**Map3k10 (Mitogen-activated protein kinase kinase kinase 10) in Mus musculus [Q66L42]**

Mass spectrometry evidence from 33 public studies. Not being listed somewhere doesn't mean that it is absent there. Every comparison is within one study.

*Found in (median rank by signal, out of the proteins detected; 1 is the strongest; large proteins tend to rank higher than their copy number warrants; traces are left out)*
kidney glomerulus; rank 2200 of 8800 (1 study)
nucleus accumbens; rank 2900 of 5400 (1 study)
gonadal white adipocytes; rank 3600 of 7600 (1 study)
striatum; rank 3900 of 7800 (3 studies, 3400 to 5000)
brain; rank 3900 of 7500 (10 studies, middle half 3600 to 4400)
cerebral cortex; rank 3900 of 7000 (3 studies, 3700 to 4600)
hippocampus; rank 4000 of 7300 (5 studies, 3600 to 5100)
cerebellum; rank 3900 of 6000 (2 studies, 3500 to 4200)
prefrontal cortex; rank 3800 of 5700 (2 studies, 3500 to 4200)
thalamus; rank 4800 of 8800 (1 study)
cortical neurons; rank 5800 of 8600 (1 study)
liver; rank 7000 of 11000 (1 study)
kidney; rank 7300 of 11000 (1 study)

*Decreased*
lysolecithin lesion at 7 dpi vs no injection — corpus callosum of mice — quantified only in 0 dpi control (n=4)
lysolecithin lesion at 14 dpi vs no injection — corpus callosum of mice — quantified only in 0 dpi control (n=5)
imiquimod with vehicle gel vs vehicle gel only — back skin of adult mice — quantified only in vehicle control (n=6)

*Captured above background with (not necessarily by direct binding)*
AP-2 alpha immunoprecipitation vs control IgG immunoprecipitation — anti-AP-2 alpha and control IgG immunoprecipitates from cerebellum of 8-week-old wild-type mice — quantified only in AP-2 alpha IP (n=4)

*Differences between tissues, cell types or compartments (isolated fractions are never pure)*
kidney vs brain — Mus musculus — 2.3x lower (n=2)
liver vs brain — Mus musculus — 2x lower (n=2)

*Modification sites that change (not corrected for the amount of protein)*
S489 phosphorylation (Q66L42): TrkC D240A;D242A knock-in vs wild type — cortex of 4-6 week-old mice — 1.3x higher (n=4)
S489 phosphorylation (Q66L42): high KCl (56 mM, 5 min) vs low KCl (5.6 mM, 5 min) — cultured hippocampal neurons from mouse embryos (DIV21) — 1.9x lower (n=4)
S714 phosphorylation (Q66L42): high KCl (56 mM, 5 min) vs low KCl (5.6 mM, 5 min) — cultured hippocampal neurons from mouse embryos (DIV21) — 1.9x lower (n=4)
S767 phosphorylation (Q66L42): 32 °C vs 37 °C, both in 350 mOsm/l medium — quiescent primary lung fibroblasts from mice, grown to confluence in culture — 1.5x higher (n=2)
T799 phosphorylation (Q66L42): TrkC D240A;D242A knock-in vs wild type — cortex of 4-6 week-old mice — 1.4x lower (n=4)